**Regulatory protein RapG (rapG) in Bacillus subtilis**

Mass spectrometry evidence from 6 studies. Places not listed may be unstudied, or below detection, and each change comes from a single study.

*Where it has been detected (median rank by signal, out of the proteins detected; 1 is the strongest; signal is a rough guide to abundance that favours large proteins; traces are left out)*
  cultured cells; #840 of 1600 (4 studies, 610 to 1400)
  pellicle biofilm; #1500 of 2500 (1 study)

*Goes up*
  Bacillus subtilis PY79 wild-type cells | 3% ethanol (60 min) vs untreated | 3.2× (n=3)
  Bacillus subtilis PY79 cells with clean deletion of rsbRA-rsbS and all other stressosome components | 3% ethanol (60 min) vs untreated, in stressosome deletion strain | 3.8× (n=3)
  Bacillus subtilis PY79 cells with stop codons in rsbRA and rsbS and deletion of other stressosome components | 3% ethanol (60 min) vs untreated, in rsbRA/rsbS stop-codon strain | 1.9× (n=3)